# malM Maltose operon periplasmic protein, Yersinia pestis [A0A7Y8UU79]

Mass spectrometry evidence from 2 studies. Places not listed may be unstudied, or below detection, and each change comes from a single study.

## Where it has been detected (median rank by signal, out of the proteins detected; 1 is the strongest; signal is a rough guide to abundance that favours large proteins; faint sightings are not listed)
- flea proventriculus (Yersinia pestis with Xenopsylla cheopis) — no. 810 of 1300 (1 study)

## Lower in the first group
- hdfR deletion vs wild type, grown at 21 °C — Yersinia pestis KIM10+ grown in LB broth at 21 °C to mid-exponential phase — 1.7x (n=5)
- hdfR deletion vs wild type, grown at 37 °C — Yersinia pestis KIM10+ grown in LB broth at 37 °C to mid-exponential phase — 2.4x (n=5)